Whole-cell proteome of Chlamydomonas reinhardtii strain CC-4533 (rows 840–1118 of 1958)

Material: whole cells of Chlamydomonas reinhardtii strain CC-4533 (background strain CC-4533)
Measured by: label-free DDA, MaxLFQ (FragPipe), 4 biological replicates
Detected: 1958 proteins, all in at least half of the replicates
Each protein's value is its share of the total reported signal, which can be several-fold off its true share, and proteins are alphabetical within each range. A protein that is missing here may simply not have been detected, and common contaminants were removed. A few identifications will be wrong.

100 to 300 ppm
ACX3 – Acyl-CoA oxidase/dehydrogenase aka Cre16.g687350.t1.2
AOF7 – Flavin-containing amine oxidase. Conserved in plant lineage and Diatoms aka Cre12.g560900.t1.2
AOT3 – Amino acid transporter aka Cre03.g168550_4532.1
APE1 – acclimation of photosynthesis to environment aka Cre16.g665250_4532.1
CCT1 – T-complex protein 1 alpha subunit aka Cre10.g439100.t1.2
CCT7 – T-complex protein 1 eta subunit aka Cre01.g026550.t1.1
CHLRE_01g004950v5 – Conserved Protein with Putative intracellular protease/amidase domain aka Cre01.g004950.t1.1
CHLRE_01g036400v5 – Short-chain dehydrogenase/reductase
CHLRE_02g116500v5 – Serine carboxypeptidase aka Cre02.g116500_4532.1
CHLRE_03g145967v5 – tRNA-binding domain-containing protein
CHLRE_03g199647v5 – Eukaryotic translation initiation factor 4A3
CHLRE_06g279400v5 – Serine carboxypeptidase
CHLRE_07g326950v5 – tRNA-binding domain-containing protein
CHLRE_09g402100v5 – Uncharacterized protein
CHLRE_12g495650v5 – Guanine nucleotide-binding protein subunit beta-like protein
CHLRE_12g551900v5 – Uncharacterized protein
CHLRE_13g578150v5 – Regulator of ribonuclease activity
CHLRE_13g602450v5 – Uncharacterized protein
CHLRE_14g616700v5 – Uncharacterized protein
CHLRE_14g627850v5 – 4-hydroxy-tetrahydrodipicolinate reductase
CHLRE_16g653350v5 – UDP-3-O-acyl-N-acetylglucosamine deacetylase
CHLRE_16g655150v5 – Uncharacterized protein
CLPB3 – ClpB chaperone Hsp100 family
CLPR1 – inactive subunit of chloroplast ClpP complex aka Cre14.g619100.t1.2
EGD1 – GAL4 DNA-binding enhancer protein 1 aka Cre03.g213537.t1.1
EIF3X – Uncharacterized protein
EIF6 – Eukaryotic translation initiation factor 6 aka Cre13.g585150.t1.2
FEA1 – Fe-assimilation protein aka Cre12.g546550_4532.1
FKB19 – peptidyl-prolyl cis-trans isomerase FKBP-type
GDH2 – Glutamate dehydrogenase aka Cre05.g232150.t1.2
GGPS1 – Geranylgeranyl pyrophosphate synthase putative chloroplast precursor aka Cre12.g484200.t1.2
HHL1 – Predicted protein aka Cre03.g146167_4532.1
HSK2 – Homoserine kinase aka Cre02.g082250_4532.1
LAL3 – La-domain RNA-binding protein aka Cre10.g441200_4532.2
MMP13 – Matrix metalloproteinase aka Cre03.g144564_4532.1
nad5 – NADH dehydrogenase subunit 5
NOP10 – Nucleolar protein Structural Component of H/ACA snoRNPs aka Cre05.g237700_4532.1
NUO18 – Uncharacterized protein
NUOB14 – NADH:ubiquinone oxidoreductase B14 subunit aka Cre12.g555250_4532.1
pafII – photosystem I assembly factor II
PAT1 – Phosphate acetyltransferase
PAT2 – Phosphate acetyltransferase aka Cre09.g396650.t1.2
PBB1 – -20S proteasome beta subunit B type beta 2 aka Cre10.g424400_4532.1
PMA3 – P-type ATPase/cation transporter plasma membrane aka Cre03.g164600.t1.2
PMM – Phophomannomutase
PNP1 – Chloroplast polyribonucleotide phosphorylase
POB16 – HVA22-like protein
PRPL35 – Chloroplast ribosomal protein L35 aka Cre04.g217932.t1.1
PYR7 – CTP synthase
RAB5 – RAB-like GTP-Binding Protein aka Cre12.g517400.t1.2
rpl16 – -50S ribosomal protein L16
SEC61B – SEC61-beta subunit of ER-translocon aka Cre07.g318450_4532.1
SHKF1 – Shikimate kinase aka Cre10.g436350_4532.2
SMP4 – Small nuclear ribonucleoprotein SmD2 aka Cre10.g453450_4532.1
TIM22B – translocase of inner mitochondrial membrane 22 homolog aka Cre03.g183100.t1.2
TST2 – Threonyl-tRNA synthetase
UBC11 – E2 Ubiquitin conjugating enzyme
UBC23 – E2 Ubiquitin conjugating enzyme aka Cre12.g546650.t1.2
UROD1 – Uroporphyrinogen-III decarboxylase chloroplast precursor aka Cre11.g467700.t1.1

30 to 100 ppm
AAP1 – Aspartyl aminopeptidase-like protein
ACK2 – Acetate kinase aka Cre17.g709850.t1.2
AP1B1 – Beta1-Adaptin
APK1 – Adenosine 5-phosphosulfate kinase
ARH1 – NADP adrenodoxin-like ferredoxin reductase
ATPVA2 – Vacuolar ATP synthase subunit A aka Cre09.g402500_4532.1
ATS1 – ATP-sulfurylase aka Cre03.g203850.t1.2
BST2 – Low-CO2-inducible membrane protein aka Cre16.g663400_4532.1
CAM8 – Calmodulin-like protein aka Cre03.g150300.t1.2
CCT4 – T-complex protein 1 delta subunit aka Cre05.g234639.t1.1
CDJ1 – Chloroplast DnaJ-like protein aka Cre12.g507650_4532.1
CDPK8 – Calcium/calmodulin-dependent protein kinase aka Cre07.g327350.t1.2
CFAP20 – Cilia- and flagella-associated protein 20
CGL105 – Long-chain acyl-CoA synthetase aka Cre12.g507400.t1.2
CGL31 – RuBisCO assembly chaperone chloroplastic aka Cre01.g049000.t1.2
CGL43 – Ortholog of PSII biogenesis protein SRRP1 aka Cre03.g148950.t1.2
CGL52 – Conserved in the Green Lineage aka Cre12.g536800_4532.1
CGL56 – Putative rhodanese-like protein aka Cre05.g247450_4532.2
CGL63 – Conserved in the Green Lineage aka Cre10.g444800.t1.2
CHLI2 – Magnesium chelatase subunit I isoform 2 aka Cre12.g510800_4532.1
CHLRE_01g002400v5 – Putative triacylglycerol lipase
CHLRE_01g004900v5 – Similar to Putatative Protease/Amidase aka Cre01.g004900_4532.1
CHLRE_01g017600v5 – Putative quinoprotein
CHLRE_02g082877v5 – serine--tRNA ligase
CHLRE_02g085950v5 – Uncharacterized protein
CHLRE_02g092400v5 – NTF2 domain-containing protein
CHLRE_02g116250v5 – GatB/YqeY domain-containing protein
CHLRE_02g147302v5 – Aminotransferase class I/classII large domain-containing protein
CHLRE_03g143967v5 – Uncharacterized protein
CHLRE_03g144967v5 – AAA+ ATPase domain-containing protein
CHLRE_03g158800v5 – S-formylglutathione hydrolase
CHLRE_03g164300v5 – Uncharacterized protein
CHLRE_03g176100v5 – Uncharacterized protein
CHLRE_03g177053v5 – TATA-binding protein interacting (TIP20) domain-containing protein
CHLRE_03g182050v5 – Long-chain-fatty-acid--CoA ligase
CHLRE_03g192350v5 – Kelch repeat protein
CHLRE_03g194350v5 – Proton pump-interactor 1
CHLRE_04g221400v5 – Uncharacterized protein
CHLRE_06g255100v5 – Uncharacterized protein
CHLRE_06g259100v5 – Uncharacterized protein
CHLRE_06g261700v5 – Ribosome assembly factor mrt4
CHLRE_06g261750v5 – putative chloride channel
CHLRE_06g273413v5 – SAM-dependent MTase RsmB/NOP-type domain-containing protein
CHLRE_06g278125v5 – Uncharacterized protein
CHLRE_06g278211v5 – Uncharacterized protein
CHLRE_06g278236v5 – Putative ubiquinone / menaquinone biosynthesis methyltransferase
CHLRE_06g279850v5 – Putative dehydrogenase aka Cre06.g279850_4532.1
CHLRE_06g310100v5 – Protein kinase domain-containing protein
CHLRE_07g352650v5 – RRM domain-containing protein
CHLRE_08g358540v5 – YdbS-like PH domain-containing protein
CHLRE_08g365632v5 – Phosphoprotein phosphatase 2C-related aka Cre08.g365632.t1.1
CHLRE_08g368450v5 – Ribophorin II
CHLRE_09g393136v5 – ENTH domain-containing protein
CHLRE_09g401515v5 – FAD-binding FR-type domain-containing protein
CHLRE_09g401900v5 – VWFA domain-containing protein
CHLRE_09g402450v5 – 26S proteasome regulatory subunit 6B homolog
CHLRE_09g408300v5 – Uncharacterized protein
CHLRE_09g416800v5 – Uncharacterized protein
CHLRE_10g423300v5 – Peptidase S9 prolyl oligopeptidase catalytic domain-containing protein
CHLRE_10g437950v5 – alpha-mannosidase
CHLRE_11g467350v5 – Acyl-CoA oxidase/dehydrogenase
CHLRE_11g467400v5 – Uncharacterized protein
CHLRE_11g467640v5 – Uncharacterized protein
CHLRE_11g467773v5 – Uncharacterized protein
CHLRE_11g478800v5 – Uncharacterized protein
CHLRE_12g498950v5 – C2 domain-containing protein
CHLRE_12g503300v5 – phosphoribosylaminoimidazole carboxylase
CHLRE_12g503650v5 – S-adenosyl-L-methionine-dependent methyltransferase aka Cre12.g503650_4532.1
CHLRE_12g517100v5 – Chalcone-flavonone isomerase family protein
CHLRE_12g527550v5 – Uncharacterized protein
CHLRE_12g534250v5 – Plastid lipid-associated protein/fibrillin conserved domain-containing protein
CHLRE_12g558600v5 – Uncharacterized protein
CHLRE_12g560300v5 – RRM domain-containing protein
CHLRE_13g566700v5 – RRM domain-containing protein
CHLRE_13g567800v5 – Protein phosphatase 2A regulatory B subunit aka Cre13.g567800.t1.2
CHLRE_13g576400v5 – aminotransferase related to 4-amino-4-deoxychorismate lyase aka Cre13.g576400.t1.2
CHLRE_13g577900v5 – Chromatin target of PRMT1 protein C-terminal domain-containing protein
CHLRE_13g602650v5 – Rhodanese domain-containing protein
CHLRE_14g615950v5 – Elongation factor EF-3
CHLRE_14g631900v5 – Similar to Putative Serine Protease aka Cre14.g631900_4532.1
CHLRE_16g672300v5 – High mobility group protein aka Cre16.g672300_4532.1
CHLRE_16g674800v5 – Plastid lipid-associated protein/fibrillin conserved domain-containing protein
CHLRE_16g675958v5 – Transmembrane 9 superfamily member
CHLRE_16g677205v5 – Alpha-2-macroglobulin domain-containing protein
CHLRE_16g688050v5 – Uncharacterized protein
CHLRE_16g691450v5 – Uncharacterized protein
CHLRE_17g706600v5 – Uncharacterized protein
CHLRE_17g707900v5 – Uncharacterized protein
CHLRE_17g712300v5 – Uncharacterized protein
CHLRE_17g715500v5 – Thioredoxin domain-containing protein
CHLRE_17g734300v5 – AIG1-type G domain-containing protein
CHLRE_17g734900v5 – Carboxypeptidase
CHLRE_17g737050v5 – Rab-GAP TBC domain-containing protein
CHLRE_17g746597v5 – Carboxypeptidase
CHLRE_19g750247v5 – NnrU domain-containing protein
CHLRE_26g756797v5 – Proteasome subunit beta
CHLRE_50g761397v5 – Pre-PUA domain-containing protein
CLPP5 – active subunit of the chloroplast ClpP complex aka Cre12.g486100.t1.2
CLPR3 – inactive subunit of chloroplast ClpP complex aka Cre07.g331500.t1.1
CLPR6 – inactive subunit of chloroplast ClpP complex aka Cre06.g299650_4532.1
CMK1 – -4-diphosphocytidyl-2-C-methyl-D-erythritol kinase chloroplast precursor aka Cre02.g145050_4532.1
COP3 – Chlamoypsin 3
COPD1 – Delta subunit of COP-I complex
COPE1 – Epsilon subunit of COP-I complex aka Cre13.g592450_4532.1
COX4 – Mitochondrial cytochrome c oxidase subunit Vb 13 kD aka Cre13.g567600.t1.2
CPL8 – Conserved in the Plant Lineage aka Cre12.g520200_4532.2
CPLD52 – Conserved in the Plant Lineage and Diatoms
CRB1 – C1 subunit of the circadian RNA-binding protein CHLAMY1
Cre06.g800656_4532.3 – __uncharacterized protein__
Cre09.g801026_4532.1 – __uncharacterized protein__
Cre09.g801069_4532.1 – Putative metallochaperone
Cre15.g801777_4532.1 – __uncharacterized protein__
Cre15.g801811_4532.1 – __uncharacterized protein__
CRTISO1 – Carotenoid isomerase aka Cre16.g651923.t1.2
CTH1 – Copper target homolog 1 chloroplast precursor functional variant
CYN20-1 – Cyclophilin
CYN40 – Cyclophilin aka Cre01.g047700_4532.1
DHAPS1 – -3-deoxy-D-arabino-heptulosonate 7-phosphate synthetase aka Cre17.g726750_4532.1
DII1 – Flagellar inner arm dynein light chain p28
DLA3 – Dihydrolipoamide acetyltransferase
DPD1 – Diaminopimelate decarboxylase aka Cre01.g050100_4532.1
EFG8 – Translation elongation factor Tu family protein
EIF3F – Eukaryotic translation initiation factor 3 subunit F aka Cre16.g654500.t1.1
EIF5B3 – Eukaryotic translation initiation factor 2 beta subunit aka Cre12.g531550_4532.1
FAD4 – Low-CO2 inducible protein aka Cre16.g673001_4532.1
FAP179 – Flagellar Associated Protein 179 aka Cre17.g742300_4532.1
FAP214 – Flagellar Associated Protein 214 aka Cre16.g685573_4532.1
FAP252 – Flagellar Associated Protein 252 aka Cre10.g466650.t1.2
FAP294 – Coiled-Coil Flagellar Associated Protein 294 aka Cre09.g403900.t1.2
FAP346 – FAS Domain Flagellar Associated Protein 346 aka Cre12.g492600_4532.1
FAP356 – Flagellar Associated Protein 356 aka Cre08.g384900.t1.2
FKB15-1 – Peptidyl-prolyl cis-trans isomerase FKBP-type aka Cre11.g479050.t1.2
FKB16-8 – Peptidyl-prolyl cis-trans isomerase FKBP-type
FUM1 – Fumarate hydratase
GAL1 – Galactose kinase
GCSH – Glycine cleavage system H protein mitochondrial
GFY3 – Putative acetate transporter aka Cre17.g700750.t1.2
GGH2 – Gamma-glutamyl hydrolase aka Cre06.g275050_4532.1
GPD4 – Glycerol-3-phosphate dehydrogenase/dihydroxyacetone-3-phosphate reductase aka Cre10.g421700.t1.2
GPX5 – Glutathione peroxidase-like peroxiredoxin GPX5
GSH1 – Gamma-glutamylcysteine synthetase aka Cre02.g077100.t1.2
GSH2 – Glutathione synthetase
GSK3 – Glycogen Synthase Kinase 3
GSR1 – Glutathione reductase
GUK2 – Guanylate kinase aka Cre09.g394102.t1.1
GUN4 – Tetrapyrrole-binding protein chloroplast precursor aka Cre05.g246800_4532.1
HEL1 – DEAD-box RNA helicase aka Cre01.g021600_4532.1
HID1 – -3-hydroxyisobutyrate dehydrogenase
HIS7 – Imidazole glycerol phosphate synthase
HOP1 – HSP70-HSP90 organizing protein aka Cre03.g189950_4532.1
HPT2 – Hexose/glycerol-3-phosphate transporter
HSP70G – ER-located HSP110/SSE-like protein
IPB1 – Importin beta aka Cre01.g034000.t1.2
KAS2 – -3-ketoacyl-ACP-synthase aka Cre07.g335300_4532.1
LCI9 – Low-CO2-inducible protein aka Cre09.g394473_4532.10
MCP11 – Mitochondrial substrate carrier protein aka Cre06.g295400.t1.2
MDH2 – NAD-dependent malate dehydrogenase aka Cre10.g423250_4532.1
METC1 – Cystathionine beta-lyase
MMP19 – Matrix metalloproteinase
MMP3 – Matrix metalloproteinase aka Cre09.g393700.t1.1
MPC1 – Mitochondrial substrate carrier protein
MST1 – Mastigoneme-like flagellar protein aka Cre16.g650600_4532.1
NDA3 – Mitochondrial NADH dehydrogenase aka Cre05.g232200_4532.1
NUO8 – NADH:ubiquinone oxidoreductase subunit 8 aka Cre12.g496750.t1.2
NUOAF4 – Complex I intermediate-associated CIA30 protein mitochondrial aka Cre06.g274650_4532.1
NUOB10 – NADH:ubiquinone oxidoreductase 17.8 kDa subunit aka Cre12.g555150.t1.2
NUOB8 – NADH:ubiquinone oxidoreductase 11 kDa subunit aka Cre16.g679500.t1.2
OTC1 – Ornithine carbamoyltransferase aka Cre12.g489700.t1.2
PACRG1 – Parkin Co-Regulated Gene Protein aka Cre02.g113400_4532.1
PDI4 – Protein disulfide isomerase aka Cre07.g328150_4532.1
PDX1 – Pyridoxin biosynthesis protein aka Cre15.g643550_4532.8
PFD2 – Prefoldin molecular chaperone subunit 2 aka Cre07.g342250_4532.1
PFD5 – Prefoldin alpha subunit aka Cre12.g523150.t1.2
PIN4 – Peptidyl-prolyl cis-trans isomerase parvulin-type aka Cre16.g671900_4532.1
PNO1 – Pyridine nucleotide-disulphide oxidoreductase
POA5 – -20S proteasome alpha subunit E aka Cre17.g724350_4532.1
POA6 – -20S proteasome alpha subunit F
PPX1 – Protoporphyrinogen oxidase aka Cre09.g396300.t1.2
PRMT10 – Protein-/Histone-arginine N-methyltransferase aka Cre12.g558100_4532.1
PRP19 – Spliceosome Component nuclear pre-mRNA splicing factor aka Cre02.g073650.t1.2
PSBP4 – PsbP-like protein anchored in thylakoid lumen aka Cre08.g362900_4532.1
PTB2 – Sodium/phosphate symporter aka Cre07.g325741_4532.1
PYK5 – Pyruvate kinase aka Cre02.g147900_4532.10
PYR2 – Aspartate carbamoyltransferase aka Cre02.g079700_4532.1
RIB72 – Protofilament ribbon protein of flagellar microtubules aka Cre02.g091700_4532.1
RNJ1 – chloroplast RNase J
RPN10 – -26S proteasome regulatory subunit aka Cre16.g663500_4532.1
RPN12 – -26S proteasome regulatory subunit aka Cre17.g708300_4532.1
RPN3 – -26S proteasome regulatory subunit aka Cre06.g275650.t1.2
RPN6 – -26S proteasome regulatory subunit aka Cre02.g097650_4532.1
RPN7 – -26S proteasome regulatory subunit aka Cre13.g581450_4532.1
RPN9 – -26S proteasome regulatory subunit aka Cre17.g734516_4532.1
rpoA – RNA polymerase alpha subunit
rps14 – -30S ribosomal protein S14
RPT5 – -26S proteasome regulatory subunit aka Cre10.g439150.t1.2
RSP9 – Radial Spoke Protein 9 aka Cre07.g330200.t1.2
SCP2 – Sterol carrier/transfer protein aka Cre14.g633550.t1.2
SEC31 – COP-II coat subunit aka Cre12.g522450_4532.1
SECA1 – Chloroplast-associated SecA protein aka Cre12.g517900_4532.9
SHKH1 – Chorismate synthase aka Cre03.g145747.t1.1
SNRK2B – Sulfur acclimation protein 3 aka Cre12.g499500_4532.1
SNRK2I – Uncharacterized protein
SPD1 – Spermidine synthase
SRS7 – Serine/arginine-rich pre-mRNA splicing factor aka Cre06.g278239_4532.1
STA11 – Disproportionating enzyme 1 aka Cre03.g181500.t1.2
STA2 – Granule-bound starch synthase IA aka Cre17.g721500.t1.2
SUFB – Iron-sulfur cluster assembly protein
SUFC1 – Iron-sulfur cluster assembly protein aka Cre07.g339700.t1.2
SUI1B – Translation initiation factor SUI1 family protein aka Cre07.g353550_4532.1
TIC22 – -22 kDa translocon at the inner membrane of chloroplasts
TOM20 – Mitochondrial translocase of outer membrane 20 kDa aka Cre12.g534600_4532.1
TRXO1 – Thioredoxin o aka Cre05.g248500_4532.1
TRXz – Thioredoxin z chloroplastic aka Cre02.g142800.t1.2
TSF2 – Phenylalanyl-tRNA synthetase aka Cre02.g079600_4532.1
TSM1 – Methionyl-tRNA synthetase aka Cre02.g087950.t1.2
TSQ1 – Glutaminyl-tRNA synthetase aka Cre14.g614900.t2.1
TSV2 – Valyl-tRNA synthetase aka Cre12.g537100.t1.2
TXC1 – Transcriptional coactivator-like protein
WHI – Whirly domain protein aka Cre02.g091550.t1.2
ZDS1 – Zeta-carotene desaturase aka Cre07.g314150.t1.2